Title: PF3D7_1463300 DNA polymerase alpha subunit B in Plasmodium falciparum

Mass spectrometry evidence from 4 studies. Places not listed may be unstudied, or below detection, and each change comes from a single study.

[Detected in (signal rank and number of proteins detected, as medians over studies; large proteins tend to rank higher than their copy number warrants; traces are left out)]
stage V gametocytes  rank 540 of 2300 (1 study)
cultured cells  rank 1500 of 3800 (2 studies, 1200 to 1700)
asexual blood stage (Plasmodium falciparum with Homo sapiens)  rank 2100 of 5900 (1 study)
gametocytes  rank 2000 of 4300 (1 study)

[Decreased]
GID1 knockout vs wild type [Plasmodium falciparum parasites in cultured human red blood cells, whole cell lysate]: 1.9× (n=5)
GID2 knockout vs wild type [Plasmodium falciparum parasites in cultured human red blood cells, whole cell lysate]: 2.4× (n=5)
DPL deletion vs wild type, day 6 [Plasmodium falciparum IGP2 gametocytes in cultured human red blood cells]: 1.8× (n=4)
DPL deletion vs wild type, day 9 [Plasmodium falciparum IGP2 gametocytes in cultured human red blood cells]: 1.9× (n=4)
DPL deletion vs wild type, day 12 [Plasmodium falciparum IGP2 gametocytes in cultured human red blood cells]: 3.6× (n=4)